== Plasmodium falciparum PF3D7_0213700, Protein FAM136A ==

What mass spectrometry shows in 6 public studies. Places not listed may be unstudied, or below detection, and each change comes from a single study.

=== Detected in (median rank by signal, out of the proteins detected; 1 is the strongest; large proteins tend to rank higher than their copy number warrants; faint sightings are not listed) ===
- cultured cells  rank 450 of 3800 (2 studies, 440 to 470)
- stage V gametocytes  rank 360 of 2300 (1 study)
- asexual blood stage (Plasmodium falciparum with Homo sapiens)  rank 630 of 5900 (1 study)
- gametocytes  rank 590 of 4300 (1 study)
- cultured cells (Plasmodium falciparum with Homo sapiens)  rank 1300 of 2500 (1 study)

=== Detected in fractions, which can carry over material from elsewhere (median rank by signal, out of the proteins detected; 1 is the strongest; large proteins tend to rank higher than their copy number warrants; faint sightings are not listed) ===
- gametocytes, 35-45% sucrose fraction  rank 380 of 1700 (1 study)
- gametocytes, 45-60% sucrose fraction  rank 480 of 1700 (1 study)